# Pseudomonas aeruginosa Luciferase-like monooxygenase (PA2483)

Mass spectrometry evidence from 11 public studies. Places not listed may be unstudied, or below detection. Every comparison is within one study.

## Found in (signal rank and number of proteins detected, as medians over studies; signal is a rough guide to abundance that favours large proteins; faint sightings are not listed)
- cultured cells (Pseudomonas aeruginosa with Pseudomonas phage phiKZ); no. 1200 of 3000 (2 studies, 1100 to 1200)
- cultured cells; no. 1200 of 3100 (8 studies, middle half 880 to 1400)

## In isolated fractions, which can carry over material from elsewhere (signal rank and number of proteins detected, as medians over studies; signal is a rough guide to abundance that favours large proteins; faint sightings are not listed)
- cultured cells, soluble fraction; no. 510 of 2200 (1 study)

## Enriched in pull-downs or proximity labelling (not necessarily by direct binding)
- heme probe IW39 vs DMSO, cells grown in minimal medium — probe-labelled, biotin-enriched proteins from Pseudomonas aeruginosa PAO1 cells — 2.4-fold (n=4)